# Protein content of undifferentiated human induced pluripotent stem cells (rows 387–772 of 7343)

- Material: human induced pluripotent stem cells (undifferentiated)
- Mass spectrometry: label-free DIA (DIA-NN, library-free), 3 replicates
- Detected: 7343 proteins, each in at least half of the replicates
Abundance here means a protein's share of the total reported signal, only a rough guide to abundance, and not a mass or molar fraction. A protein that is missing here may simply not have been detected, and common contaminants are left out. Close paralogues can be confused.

387. RPS14 (Small ribosomal subunit protein uS11)	0.043%
388. SSRP1 (FACT complex subunit SSRP1)	0.043%
389. CYP2S1 (Cytochrome P450 2S1)	0.043%
390. TPM2/TPM4 (Tropomyosin beta chain)	0.043%
391. HADH (Hydroxyacyl-coenzyme A dehydrogenase, mitochondrial)	0.043%
392. DDX3X/DDX3Y (ATP-dependent RNA helicase DDX3X)	0.043%
393. ELAVL1 (ELAV-like protein 1)	0.043%
394. ANXA5 (Annexin A5)	0.042%
395. TOP2B (DNA topoisomerase 2-beta)	0.042%
396. AHCY (Adenosylhomocysteinase)	0.042%
397. MCM4 (DNA replication licensing factor MCM4)	0.042%
398. ARF1 (ADP-ribosylation factor 1)	0.042%
399. RALA/RALB (Ras-related protein Ral-A)	0.042%
400. HM13 (Signal peptide peptidase)	0.042%
401. HACD3 (Very-long-chain (3R)-3-hydroxyacyl-CoA dehydratase 3)	0.042%
402. IPO5 (Importin-5)	0.042%
403. PRDX6 (Peroxiredoxin-6)	0.042%
404. RAC1 (Ras-related C3 botulinum toxin substrate 1)	0.041%
405. HK1 (Hexokinase-1)	0.041%
406. GGH (Gamma-glutamyl hydrolase)	0.041%
407. HSD17B10 (3-hydroxyacyl-CoA dehydrogenase type-2)	0.041%
408. SF3B2 (Splicing factor 3B subunit 2)	0.041%
409. WDR36 (WD repeat-containing protein 36)	0.041%
410. TUBA3C/TUBA3D/TUBA3E/… (Tubulin alpha-3C chain)	0.04%
411. IMMT (MICOS complex subunit MIC60)	0.04%
412. EMG1 (Ribosomal RNA small subunit methyltransferase NEP1)	0.04%
413. RPL10 (Large ribosomal subunit protein uL16)	0.04%
414. PDHB (Pyruvate dehydrogenase E1 component subunit beta, mitochondrial)	0.04%
415. RPS25 (Small ribosomal subunit protein eS25)	0.04%
416. ATIC (Bifunctional purine biosynthesis protein ATIC)	0.04%
417. PSMA4 (Proteasome subunit alpha type-4)	0.04%
418. LAMP2 (Lysosome-associated membrane glycoprotein 2)	0.039%
419. HNRNPH2 (Heterogeneous nuclear ribonucleoprotein H2)	0.039%
420. SPTAN1 (Spectrin alpha chain, non-erythrocytic 1)	0.039%
421. NUP85 (Nuclear pore complex protein Nup85)	0.039%
422. AP2M1 (AP-2 complex subunit mu)	0.039%
423. RPN2 (Dolichyl-diphosphooligosaccharide--protein glycosyltransferase subunit 2)	0.039%
424. TMED10 (Transmembrane emp24 domain-containing protein 10)	0.039%
425. SNRNP200 (U5 small nuclear ribonucleoprotein 200 kDa helicase)	0.039%
426. TMED2 (Transmembrane emp24 domain-containing protein 2)	0.039%
427. RPL22 (Large ribosomal subunit protein eL22)	0.038%
428. LARS1 (Leucine--tRNA ligase, cytoplasmic)	0.038%
429. FAU (Ubiquitin-like FUBI-ribosomal protein eS30 fusion protein)	0.038%
430. CSTF3 (Cleavage stimulation factor subunit 3)	0.038%
431. YWHAZ (14-3-3 protein zeta/delta)	0.038%
432. USP39 (Ubiquitin carboxyl-terminal hydrolase 39)	0.038%
433. NUP93 (Nuclear pore complex protein Nup93)	0.038%
434. DKC1 (H/ACA ribonucleoprotein complex subunit DKC1)	0.038%
435. RAB10 (Ras-related protein Rab-10)	0.037%
436. STMN1 (Stathmin)	0.037%
437. GDI2 (Rab GDP dissociation inhibitor beta)	0.037%
438. PRDX5 (Peroxiredoxin-5, mitochondrial)	0.037%
439. FABP5 (Fatty acid-binding protein 5)	0.037%
440. SND1 (Staphylococcal nuclease domain-containing protein 1)	0.037%
441. CKMT1A (Creatine kinase U-type, mitochondrial)	0.037%
442. PPP2CB/PPP2CA (Serine/threonine-protein phosphatase 2A catalytic subunit beta isoform)	0.037%
443. TPP1 (Tripeptidyl-peptidase 1)	0.037%
444. PSMD2 (26S proteasome non-ATPase regulatory subunit 2)	0.037%
445. ALDH7A1 (Alpha-aminoadipic semialdehyde dehydrogenase)	0.037%
446. CTNND1 (Catenin delta-1)	0.037%
447. CTTN (Src substrate cortactin)	0.036%
448. NARS1 (Asparagine--tRNA ligase, cytoplasmic)	0.036%
449. RHOC/RHOA (Rho-related GTP-binding protein RhoC)	0.036%
450. ADH5 (Alcohol dehydrogenase class-3)	0.036%
451. VDAC3 (Non-selective voltage-gated ion channel VDAC3)	0.036%
452. MDN1 (Midasin)	0.036%
453. NSDHL (Sterol-4-alpha-carboxylate 3-dehydrogenase, decarboxylating)	0.036%
454. RPF1 (Ribosome production factor 1)	0.036%
455. DYNC1H1 (Cytoplasmic dynein 1 heavy chain 1)	0.036%
456. PUM3 (Pumilio homolog 3)	0.036%
457. BUD31 (Protein BUD31 homolog)	0.035%
458. NIPSNAP1 (Protein NipSnap homolog 1)	0.035%
459. PRKCSH (Glucosidase 2 subunit beta)	0.035%
460. LAMP1 (Lysosome-associated membrane glycoprotein 1)	0.035%
461. U2AF1 (Splicing factor U2AF 35 kDa subunit)	0.035%
462. PGD (6-phosphogluconate dehydrogenase, decarboxylating)	0.035%
463. PCK2 (Phosphoenolpyruvate carboxykinase [GTP], mitochondrial)	0.035%
464. DPYSL2 (Dihydropyrimidinase-related protein 2)	0.035%
465. CRABP2 (Cellular retinoic acid-binding protein 2)	0.035%
466. PTBP2 (Polypyrimidine tract-binding protein 2)	0.035%
467. XPO1 (Exportin-1)	0.035%
468. CLDN6 (Claudin-6)	0.035%
469. RBM14 (RNA-binding protein 14)	0.035%
470. RDH11 (Retinol dehydrogenase 11)	0.035%
471. RAB2A/RAB2B (Ras-related protein Rab-2A)	0.034%
472. SRP9 (Signal recognition particle 9 kDa protein)	0.034%
473. TEX10 (Testis-expressed protein 10)	0.034%
474. KHDRBS1 (KH domain-containing, RNA-binding, signal transduction-associated protein 1)	0.034%
475. EIF3CL/EIF3C (Eukaryotic translation initiation factor 3 subunit C-like protein)	0.034%
476. IARS1 (Isoleucine--tRNA ligase, cytoplasmic)	0.034%
477. RPL27 (Large ribosomal subunit protein eL27)	0.034%
478. SRSF2 (Serine/arginine-rich splicing factor 2)	0.034%
479. CNDP2 (Cytosolic non-specific dipeptidase)	0.034%
480. PSMA6 (Proteasome subunit alpha type-6)	0.034%
481. UQCRC2 (Cytochrome b-c1 complex subunit 2, mitochondrial)	0.033%
482. RFC5 (Replication factor C subunit 5)	0.033%
483. VAT1 (Synaptic vesicle membrane protein VAT-1 homolog)	0.033%
484. ACTR2 (Actin-related protein 2)	0.033%
485. THY1 (Thy-1 membrane glycoprotein)	0.033%
486. PSMD1 (26S proteasome non-ATPase regulatory subunit 1)	0.033%
487. FBLL1/FBL (RNA 2'-O-methyltransferase FBLL1)	0.033%
488. TARS3/TARS1 (Threonine--tRNA ligase 2, cytoplasmic)	0.033%
489. PCBP3/PCBP1/PCBP2 (Poly(rC)-binding protein 3)	0.033%
490. ECH1 (Delta(3,5)-Delta(2,4)-dienoyl-CoA isomerase, mitochondrial)	0.033%
491. HSPH1 (Heat shock protein 105 kDa)	0.033%
492. PRDX4 (Peroxiredoxin-4)	0.033%
493. PARK7 (Parkinson disease protein 7)	0.033%
494. BCAT1 (Branched-chain-amino-acid aminotransferase, cytosolic)	0.033%
495. PUF60 (Poly(U)-binding-splicing factor PUF60)	0.033%
496. CHD4 (Chromodomain-helicase-DNA-binding protein 4)	0.032%
497. MTCH1 (Mitochondrial carrier homolog 1)	0.032%
498. DDB1 (DNA damage-binding protein 1)	0.032%
499. CS (Citrate synthase, mitochondrial)	0.032%
500. RPLP1 (Large ribosomal subunit protein P1)	0.032%
501. ANP32E (Acidic leucine-rich nuclear phosphoprotein 32 family member E)	0.032%
502. SOD1 (Superoxide dismutase [Cu-Zn])	0.032%
503. ARPC4 (Actin-related protein 2/3 complex subunit 4)	0.032%
504. MSH6 (DNA mismatch repair protein Msh6)	0.032%
505. PSMD11 (26S proteasome non-ATPase regulatory subunit 11)	0.032%
506. ATP2A2 (Sarcoplasmic/endoplasmic reticulum calcium ATPase 2)	0.032%
507. SLC16A1 (Monocarboxylate transporter 1)	0.032%
508. ESYT1 (Extended synaptotagmin-1)	0.032%
509. VARS1 (Valine--tRNA ligase)	0.032%
510. RPL38 (Large ribosomal subunit protein eL38)	0.032%
511. PNP (Purine nucleoside phosphorylase)	0.032%
512. ALDH18A1 (Delta-1-pyrroline-5-carboxylate synthase)	0.031%
513. H1-10 (Histone H1.10)	0.031%
514. TBL3 (Transducin beta-like protein 3)	0.031%
515. KARS1 (Lysine--tRNA ligase)	0.031%
516. MRTO4 (mRNA turnover protein 4 homolog)	0.031%
517. IMP3 (U3 small nucleolar ribonucleoprotein protein IMP3)	0.031%
518. KDM1A (Lysine-specific histone demethylase 1A)	0.031%
519. CNBP (CCHC-type zinc finger nucleic acid binding protein)	0.031%
520. ACIN1 (Apoptotic chromatin condensation inducer in the nucleus)	0.031%
521. PLD3 (5'-3' exonuclease PLD3)	0.031%
522. DDX47 (Probable ATP-dependent RNA helicase DDX47)	0.031%
523. SMU1 (WD40 repeat-containing protein SMU1)	0.031%
524. CORO1C (Coronin-1C)	0.031%
525. API5 (Apoptosis inhibitor 5)	0.03%
526. PPT1 (Palmitoyl-protein thioesterase 1)	0.03%
527. PSMA2 (Proteasome subunit alpha type-2)	0.03%
528. FSCN1 (Fascin)	0.03%
529. HSPA6 (Heat shock 70 kDa protein 6)	0.03%
530. RPS27/RPS27L (Small ribosomal subunit protein eS27)	0.03%
531. LGALS3BP (Galectin-3-binding protein)	0.03%
532. PELP1 (Proline-, glutamic acid- and leucine-rich protein 1)	0.03%
533. RBM3 (RNA-binding protein 3)	0.03%
534. YWHAE (14-3-3 protein epsilon)	0.03%
535. EZR (Ezrin)	0.03%
536. HMGB1 (High mobility group protein B1)	0.03%
537. DHCR7 (7-dehydrocholesterol reductase)	0.03%
538. HDAC1 (Histone deacetylase 1)	0.03%
539. ARF4 (ADP-ribosylation factor 4)	0.03%
540. EIF3B (Eukaryotic translation initiation factor 3 subunit B)	0.03%
541. ACTL6A (Actin-like protein 6A)	0.03%
542. MYEF2 (Myelin expression factor 2)	0.03%
543. NIFK (MKI67 FHA domain-interacting nucleolar phosphoprotein)	0.03%
544. CTNNA2/CTNNA1 (Catenin alpha-2)	0.03%
545. PCYOX1 (Prenylcysteine oxidase 1)	0.03%
546. ACOT7 (Cytosolic acyl coenzyme A thioester hydrolase)	0.03%
547. SLC25A13 (Electrogenic aspartate/glutamate antiporter SLC25A13, mitochondrial)	0.03%
548. MAT2A (S-adenosylmethionine synthase isoform type-2)	0.03%
549. NOC2L (Nucleolar complex protein 2 homolog)	0.03%
550. PNN (Pinin)	0.03%
551. SEPHS1 (Selenide, water dikinase 1)	0.029%
552. NASP (Nuclear autoantigenic sperm protein)	0.029%
553. CBX1 (Chromobox protein homolog 1)	0.029%
554. RRP12 (RRP12-like protein)	0.029%
555. DARS1 (Aspartate--tRNA ligase, cytoplasmic)	0.029%
556. CLIC4 (Chloride intracellular channel protein 4)	0.029%
557. ANP32A (Acidic leucine-rich nuclear phosphoprotein 32 family member A)	0.029%
558. BMS1 (Ribosome biogenesis protein BMS1 homolog)	0.029%
559. KIF20B (Kinesin-like protein KIF20B)	0.029%
560. CTNNBL1 (Beta-catenin-like protein 1)	0.029%
561. PSMC3 (26S proteasome regulatory subunit 6A)	0.029%
562. UTP4 (U3 small nucleolar RNA-associated protein 4 homolog)	0.029%
563. PGRMC2 (Membrane-associated progesterone receptor component 2)	0.029%
564. ACTN1 (Alpha-actinin-1)	0.029%
565. EXOSC8 (Exosome complex component RRP43)	0.029%
566. ZMYND8 (MYND-type zinc finger-containing chromatin reader ZMYND8)	0.029%
567. HMGA1 (High mobility group protein HMG-I/HMG-Y)	0.029%
568. ACLY (ATP-citrate synthase)	0.029%
569. DHCR24 (Delta(24)-sterol reductase)	0.029%
570. PODXL (Podocalyxin)	0.029%
571. RAD21 (Double-strand-break repair protein rad21 homolog)	0.029%
572. RNPS1 (RNA-binding protein with serine-rich domain 1)	0.029%
573. FLNB (Filamin-B)	0.029%
574. NLN (Neurolysin, mitochondrial)	0.029%
575. SMC1A (Structural maintenance of chromosomes protein 1A)	0.029%
576. RANBP2 (E3 SUMO-protein ligase RanBP2)	0.029%
577. APEX1 (DNA repair nuclease/redox regulator APEX1)	0.029%
578. AARS1 (Alanine--tRNA ligase, cytoplasmic)	0.029%
579. ITGB1 (Integrin beta-1)	0.028%
580. DDX1 (ATP-dependent RNA helicase DDX1)	0.028%
581. MTCH2 (Mitochondrial carrier homolog 2)	0.028%
582. COPA (Coatomer subunit alpha)	0.028%
583. NDUFA13 (NADH dehydrogenase [ubiquinone] 1 alpha subcomplex subunit 13)	0.028%
584. HLA-A (HLA class I histocompatibility antigen, A alpha chain)	0.028%
585. MOGS (Mannosyl-oligosaccharide glucosidase)	0.028%
586. SF3B6 (Splicing factor 3B subunit 6)	0.028%
587. SF3A3 (Splicing factor 3A subunit 3)	0.028%
588. XRN2 (5'-3' exoribonuclease 2)	0.028%
589. SF3A1 (Splicing factor 3A subunit 1)	0.028%
590. PSMB2 (Proteasome subunit beta type-2)	0.028%
591. SLC7A3 (Cationic amino acid transporter 3)	0.028%
592. HCFC1 (Host cell factor 1)	0.028%
593. PCNA (Proliferating cell nuclear antigen)	0.028%
594. HNRNPUL2 (Heterogeneous nuclear ribonucleoprotein U-like protein 2)	0.028%
595. H1-2 (Histone H1.2)	0.028%
596. NHERF1 (Na(+)/H(+) exchange regulatory cofactor NHE-RF1)	0.028%
597. LSM4 (U6 snRNA-associated Sm-like protein LSm4)	0.028%
598. CIRBP (Cold-inducible RNA-binding protein)	0.028%
599. RO60 (RNA-binding protein RO60)	0.028%
600. ETFA (Electron transfer flavoprotein subunit alpha, mitochondrial)	0.028%
601. MSH2 (DNA mismatch repair protein Msh2)	0.027%
602. PSMC5 (26S proteasome regulatory subunit 8)	0.027%
603. SMARCC1 (SWI/SNF complex subunit SMARCC1)	0.027%
604. AASS (Alpha-aminoadipic semialdehyde synthase, mitochondrial)	0.027%
605. TMEM97 (Sigma intracellular receptor 2)	0.027%
606. ATP5PB (ATP synthase peripheral stalk subunit b, mitochondrial)	0.027%
607. PSMD6 (26S proteasome non-ATPase regulatory subunit 6)	0.027%
608. SRSF10 (Serine/arginine-rich splicing factor 10)	0.027%
609. SMARCC2/SMARCC1 (SWI/SNF complex subunit SMARCC2)	0.027%
610. AP2A1 (AP-2 complex subunit alpha-1)	0.027%
611. AKR1B1 (Aldo-keto reductase family 1 member B1)	0.027%
612. FKBP8 (Peptidyl-prolyl cis-trans isomerase FKBP8)	0.027%
613. CALU (Calumenin)	0.027%
614. GLB1 (Beta-galactosidase)	0.027%
615. CSTF2/CSTF2T (Cleavage stimulation factor subunit 2)	0.027%
616. UCHL1 (Ubiquitin carboxyl-terminal hydrolase isozyme L1)	0.027%
617. FGF2 (Fibroblast growth factor 2)	0.027%
618. UBE2N (Ubiquitin-conjugating enzyme E2 N)	0.027%
619. PDLIM1 (PDZ and LIM domain protein 1)	0.026%
620. DBN1 (Drebrin)	0.026%
621. TMEM33 (Transmembrane protein 33)	0.026%
622. SMC3 (Structural maintenance of chromosomes protein 3)	0.026%
623. FKBP4 (Peptidyl-prolyl cis-trans isomerase FKBP4)	0.026%
624. APOE (Apolipoprotein E)	0.026%
625. EPB41L2 (Band 4.1-like protein 2)	0.026%
626. PSMB3 (Proteasome subunit beta type-3)	0.026%
627. PGRMC1 (Membrane-associated progesterone receptor component 1)	0.026%
628. LMNB2 (Lamin-B2)	0.026%
629. NUP160 (Nuclear pore complex protein Nup160)	0.026%
630. CPSF3 (Cleavage and polyadenylation specificity factor subunit 3)	0.026%
631. DDX50 (ATP-dependent RNA helicase DDX50)	0.026%
632. ZMYM2 (Zinc finger MYM-type protein 2)	0.026%
633. NUP155 (Nuclear pore complex protein Nup155)	0.026%
634. LYAR (Cell growth-regulating nucleolar protein)	0.026%
635. ATP5PD (ATP synthase peripheral stalk subunit d, mitochondrial)	0.026%
636. RBM4B/RBM4 (RNA-binding protein 4B)	0.026%
637. LSM2 (U6 snRNA-associated Sm-like protein LSm2)	0.026%
638. THOC3 (THO complex subunit 3)	0.026%
639. TCEA1 (Transcription elongation factor A protein 1)	0.026%
640. SEPTIN7 (Septin-7)	0.026%
641. CYB5R3 (NADH-cytochrome b5 reductase 3)	0.026%
642. SLC29A1 (Equilibrative nucleoside transporter 1)	0.026%
643. UTP20 (Small subunit processome component 20 homolog)	0.026%
644. IDH2 (Isocitrate dehydrogenase [NADP], mitochondrial)	0.026%
645. SMARCA2/SMARCA4 (SWI/SNF-related matrix-associated actin-dependent regulator of chromatin subfamily A member 2)	0.025%
646. USP14 (Ubiquitin carboxyl-terminal hydrolase 14)	0.025%
647. PPIH (Peptidyl-prolyl cis-trans isomerase H)	0.025%
648. FKBP2 (Peptidyl-prolyl cis-trans isomerase FKBP2)	0.025%
649. SSR1 (Translocon-associated protein subunit alpha)	0.025%
650. ACTN4 (Alpha-actinin-4)	0.025%
651. NUP205 (Nuclear pore complex protein Nup205)	0.025%
652. TFRC (Transferrin receptor protein 1)	0.025%
653. RPL7L1 (Ribosomal protein uL30-like)	0.025%
654. CAPZA2 (F-actin-capping protein subunit alpha-2)	0.025%
655. NPEPPS (Puromycin-sensitive aminopeptidase)	0.025%
656. ALPL (Alkaline phosphatase, tissue-nonspecific isozyme)	0.025%
657. RPS20 (Small ribosomal subunit protein uS10)	0.025%
658. SERBP1 (SERPINE1 mRNA-binding protein 1)	0.025%
659. PRXL2A (Peroxiredoxin-like 2A)	0.025%
660. NDUFS3 (NADH dehydrogenase [ubiquinone] iron-sulfur protein 3, mitochondrial)	0.025%
661. RBM12 (RNA-binding protein 12)	0.025%
662. NUMA1 (Nuclear mitotic apparatus protein 1)	0.025%
663. SNRNP40 (U5 small nuclear ribonucleoprotein 40 kDa protein)	0.025%
664. GNAI3 (Guanine nucleotide-binding protein G(i) subunit alpha-3)	0.025%
665. CBX3 (Chromobox protein homolog 3)	0.025%
666. ACAA2 (3-ketoacyl-CoA thiolase, mitochondrial)	0.025%
667. PABPC1 (Polyadenylate-binding protein 1)	0.025%
668. SOD2 (Superoxide dismutase [Mn], mitochondrial)	0.025%
669. ETF1 (Eukaryotic peptide chain release factor subunit 1)	0.025%
670. TIMM44 (Mitochondrial import inner membrane translocase subunit TIM44)	0.024%
671. GARS1 (Glycine--tRNA ligase)	0.024%
672. YWHAQ (14-3-3 protein theta)	0.024%
673. STT3A (Dolichyl-diphosphooligosaccharide--protein glycosyltransferase subunit STT3A)	0.024%
674. HP1BP3 (Heterochromatin protein 1-binding protein 3)	0.024%
675. SARS1 (Serine--tRNA ligase, cytoplasmic)	0.024%
676. EXOSC4 (Exosome complex component RRP41)	0.024%
677. DDX54 (ATP-dependent RNA helicase DDX54)	0.024%
678. PYCR2 (Pyrroline-5-carboxylate reductase 2)	0.024%
679. ACTR1A (Alpha-centractin)	0.024%
680. DDT (D-dopachrome decarboxylase)	0.024%
681. GART (Trifunctional purine biosynthetic protein adenosine-3)	0.024%
682. MTREX (Exosome RNA helicase MTR4)	0.024%
683. SMARCA4 (SWI/SNF-related matrix-associated actin-dependent regulator of chromatin subfamily A member 4)	0.024%
684. CPSF4 (Cleavage and polyadenylation specificity factor subunit 4)	0.024%
685. YARS1 (Tyrosine--tRNA ligase, cytoplasmic)	0.024%
686. SNRPA (U1 small nuclear ribonucleoprotein A)	0.024%
687. RBM25 (RNA-binding protein 25)	0.024%
688. NUP98 (Nuclear pore complex protein Nup98-Nup96)	0.024%
689. BOP1 (Ribosome biogenesis protein BOP1)	0.024%
690. SAFB (Scaffold attachment factor B1)	0.024%
691. SEPTIN2 (Septin-2)	0.024%
692. SMN1 (Survival motor neuron protein)	0.024%
693. FERMT2 (Fermitin family homolog 2)	0.023%
694. ARPC3 (Actin-related protein 2/3 complex subunit 3)	0.023%
695. DERL1 (Derlin-1)	0.023%
696. GNA12/GNA13 (Guanine nucleotide-binding protein subunit alpha-12)	0.023%
697. RANBP1 (Ran-specific GTPase-activating protein)	0.023%
698. CTNNB1 (Catenin beta-1)	0.023%
699. SMARCB1 (SWI/SNF-related matrix-associated actin-dependent regulator of chromatin subfamily B member 1)	0.023%
700. WDR82 (WD repeat-containing protein 82)	0.023%
701. EIF4G2 (Eukaryotic translation initiation factor 4 gamma 2)	0.023%
702. FADS2 (Acyl-CoA 6-desaturase)	0.023%
703. SYMPK (Symplekin)	0.023%
704. LONP1 (Lon protease homolog, mitochondrial)	0.023%
705. PES1 (Pescadillo homolog)	0.023%
706. LAS1L (Ribosomal biogenesis protein LAS1L)	0.023%
707. PDCD11 (Protein RRP5 homolog)	0.023%
708. CPSF1 (Cleavage and polyadenylation specificity factor subunit 1)	0.023%
709. GSPT2 (Eukaryotic peptide chain release factor GTP-binding subunit ERF3B)	0.023%
710. FAM3C (Protein FAM3C)	0.023%
711. NME2P1/NME2 (Putative nucleoside diphosphate kinase)	0.023%
712. XPNPEP3 (Xaa-Pro aminopeptidase 3)	0.023%
713. CACYBP (Calcyclin-binding protein)	0.023%
714. NOL6 (Nucleolar protein 6)	0.023%
715. PSMD3 (26S proteasome non-ATPase regulatory subunit 3)	0.023%
716. NUP88 (Nuclear pore complex protein Nup88)	0.023%
717. VRTN (Vertnin)	0.023%
718. CKAP5 (Cytoskeleton-associated protein 5)	0.023%
719. NUP35 (Nucleoporin NUP35)	0.023%
720. SF3A2 (Splicing factor 3A subunit 2)	0.023%
721. CELF1 (CUGBP Elav-like family member 1)	0.022%
722. SPCS3 (Signal peptidase complex subunit 3)	0.022%
723. PAFAH1B2 (Platelet-activating factor acetylhydrolase IB subunit alpha2)	0.022%
724. HK2 (Hexokinase-2)	0.022%
725. RPL35A (Large ribosomal subunit protein eL33)	0.022%
726. AKR1A1 (Aldo-keto reductase family 1 member A1)	0.022%
727. GMPS (GMP synthase [glutamine-hydrolyzing])	0.022%
728. ITGA6 (Integrin alpha-6)	0.022%
729. SPCS2 (Signal peptidase complex subunit 2)	0.022%
730. PYCR1 (Pyrroline-5-carboxylate reductase 1, mitochondrial)	0.022%
731. POLR2B (DNA-directed RNA polymerase II subunit RPB2)	0.022%
732. ECHS1 (Enoyl-CoA hydratase, mitochondrial)	0.022%
733. ATP6V1B2 (V-type proton ATPase subunit B, brain isoform)	0.022%
734. SRRT (Serrate RNA effector molecule homolog)	0.022%
735. EIF5 (Eukaryotic translation initiation factor 5)	0.022%
736. NDUFA9 (NADH dehydrogenase [ubiquinone] 1 alpha subcomplex subunit 9, mitochondrial)	0.022%
737. EEF1D (Elongation factor 1-delta)	0.022%
738. HMGB3 (High mobility group protein B3)	0.022%
739. PSMD12 (26S proteasome non-ATPase regulatory subunit 12)	0.022%
740. RPL21 (Large ribosomal subunit protein eL21)	0.022%
741. TXNRD1 (Thioredoxin reductase 1, cytoplasmic)	0.022%
742. CDK1 (Cyclin-dependent kinase 1)	0.022%
743. RCL1 (RNA 3'-terminal phosphate cyclase-like protein)	0.022%
744. AGPS (Alkyldihydroxyacetonephosphate synthase, peroxisomal)	0.022%
745. GLG1 (Golgi apparatus protein 1)	0.021%
746. TMEM14C (Transmembrane protein 14C)	0.021%
747. BYSL (Bystin)	0.021%
748. CEBPZ (CCAAT/enhancer-binding protein zeta)	0.021%
749. ELOVL5 (Very long chain fatty acid elongase 5)	0.021%
750. SPTBN1 (Spectrin beta chain, non-erythrocytic 1)	0.021%
751. DLAT (Dihydrolipoyllysine-residue acetyltransferase component of pyruvate dehydrogenase complex, mitochondrial)	0.021%
752. NUP54 (Nucleoporin p54)	0.021%
753. DSG2 (Desmoglein-2)	0.021%
754. LCP1/PLS3 (Plastin-2)	0.021%
755. DSTN (Destrin)	0.021%
756. HSPA1A/HSPA1B (Heat shock 70 kDa protein 1A)	0.021%
757. NDUFB10 (NADH dehydrogenase [ubiquinone] 1 beta subcomplex subunit 10)	0.021%
758. GET3 (ATPase GET3)	0.021%
759. GNL3 (Guanine nucleotide-binding protein-like 3)	0.021%
760. GNB2 (Guanine nucleotide-binding protein G(I)/G(S)/G(T) subunit beta-2)	0.021%
761. PSMA5 (Proteasome subunit alpha type-5)	0.021%
762. TTLL12 (Tubulin--tyrosine ligase-like protein 12)	0.021%
763. SDHB (Succinate dehydrogenase [ubiquinone] iron-sulfur subunit, mitochondrial)	0.021%
764. USP7 (Ubiquitin carboxyl-terminal hydrolase 7)	0.021%
765. CBS (Cystathionine beta-synthase)	0.021%
766. CAPZB (F-actin-capping protein subunit beta)	0.021%
767. OCIAD2 (OCIA domain-containing protein 2)	0.021%
768. MPDU1 (Mannose-P-dolichol utilization defect 1 protein)	0.021%
769. EXOSC2 (Exosome complex component RRP4)	0.021%
770. EIF4G1 (Eukaryotic translation initiation factor 4 gamma 1)	0.021%
771. UBE2D2 (Ubiquitin-conjugating enzyme E2 D2)	0.021%
772. SCPEP1 (Retinoid-inducible serine carboxypeptidase)	0.021%